Title: Ptges, Prostaglandin E synthase in Rattus norvegicus [Q9JHF3]

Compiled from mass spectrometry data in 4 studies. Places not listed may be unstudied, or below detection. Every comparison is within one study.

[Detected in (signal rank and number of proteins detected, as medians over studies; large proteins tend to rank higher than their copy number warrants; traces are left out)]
* cardiomyocytes [rank 2400 of 4000 (1 study)]
* kidney [rank 3500 of 7600 (2 studies, 3000 to 4000)]

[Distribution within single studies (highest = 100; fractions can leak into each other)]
* angiotumoroids 100, microvascular fragment spheroids 64, tumor cell spheroids 8

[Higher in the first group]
* angiotumoroids of primary rat breast tumor cells co-cultured with adipose-derived microvascular fragments in low-attachment culture vs spheroids of primary rat breast tumor cells grown in low-attachment culture | angiotumoroid (tumor cells plus microvascular fragments) vs tumor cell spheroid | 12× (n=4)
* angiotumoroids of primary rat breast tumor cells co-cultured with adipose-derived microvascular fragments in low-attachment culture vs spheroids of rat adipose-derived microvascular fragments grown in low-attachment culture | angiotumoroid (tumor cells plus microvascular fragments) vs microvascular fragment spheroid | 1.6× (n=4)